H16_B1645 (3-dmu-9_3-mt domain-containing protein), Cupriavidus necator

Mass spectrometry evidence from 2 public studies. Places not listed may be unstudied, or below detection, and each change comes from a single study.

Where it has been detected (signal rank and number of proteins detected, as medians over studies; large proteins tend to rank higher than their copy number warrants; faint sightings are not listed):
- cultured cells  rank 720 of 3100 (2 studies, 210 to 1200)

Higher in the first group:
- Cupriavidus necator H16 strain 2071 autotrophic cultures | 5% CO2 vs 0.05% CO2 | 4.4× (n=3)

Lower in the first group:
- Cupriavidus necator H16 cells from substrate-limited chemostats | dilution rate 0.25 per h vs 0.05 per h, both fructose-limited | 5.2× (n=4)
- Cupriavidus necator H16 cells from substrate-limited chemostats | dilution rate 0.25 per h vs 0.05 per h, both formate-limited | 4.4× (n=4)